Title: Small molecules in serum of adolescent girls, negative-mode reversed-phase LC-MS

Serum from adolescent girls in a birth cohort was profiled by untargeted reversed-phase liquid chromatography–mass spectrometry in negative ionization mode. This mode favours acidic compounds such as free fatty acids, organic acids and bile acids. The cohort was set up to study how prenatal and childhood exposure to endocrine-disrupting chemicals, metals and polycyclic aromatic hydrocarbons relates to sexual maturation.

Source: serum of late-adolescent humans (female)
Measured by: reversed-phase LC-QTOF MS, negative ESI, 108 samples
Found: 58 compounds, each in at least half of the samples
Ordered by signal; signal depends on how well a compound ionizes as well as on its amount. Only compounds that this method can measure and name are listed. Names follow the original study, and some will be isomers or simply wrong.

Uric acid
4-Methyl-2-oxovaleric acid
Tryptophan
Oleic acid
3-Methyl-2-oxovaleric acid
Linoleic acid
Phenylalanine
Pyroglutamic acid [seen in 107 of 108]
Palmitic acid
2-Hydroxy-3-methylbutyric acid
Tyrosine
Hippuric acid [seen in 107 of 108]
Isoleucine
Arachidonic acid
Hyodeoxycholic acid
Palmitoleic acid
Uridine
Stearic acid
Docosahexaenoic acid
LPE 18:0 [seen in 102 of 108]
Xanthine
Hydroxyphenyllactic acid
Succinic acid
Hypoxanthine
N-Acetylalanine
2-Hydroxybutyric acid
Citramalic acid [seen in 100 of 108]
Deoxycholic acid [seen in 97 of 108]
Inosine
Citric acid [seen in 103 of 108]
Anthranilic acid
Isocitric acid [seen in 94 of 108]
Eicosenoic acid
Myristic acid
Kynurenine
Pantothenic acid
Histidine
dUMP [seen in 106 of 108]
Theophylline [seen in 89 of 108]
Thyroxine
Adipic acid [seen in 79 of 108]
Heptadecanoic acid
5-Hydroxyindoleacetic acid [seen in 105 of 108]
5-Hydroxytryptophan [seen in 95 of 108]
Oxalic acid [seen in 73 of 108]
Nervonic acid
Myristoleic acid [seen in 105 of 108]
1-Methylxanthine [seen in 70 of 108]
Lauric acid [seen in 105 of 108]
Malic acid [seen in 60 of 108]
4-Pyridoxic acid [seen in 83 of 108]
Arachidic acid [seen in 101 of 108]
Lignoceric acid [seen in 104 of 108]
Biliverdin [seen in 106 of 108]
Taurine [seen in 62 of 108]
N-Acetylleucine [seen in 68 of 108]
Erucic acid [seen in 92 of 108]
Behenic acid [seen in 80 of 108]

Uric acid, aromatic and branched-chain amino acid derivatives, and long-chain fatty acids such as oleic, linoleic and palmitic acid rank near the top, as expected for serum in this ionization mode. Caffeine breakdown products (theophylline, 1-methylxanthine) and the gut-microbial co-metabolite hippuric acid reflect diet. Signal intensity in untargeted LC-MS depends on how well each compound ionizes, so ranks do not equal concentrations.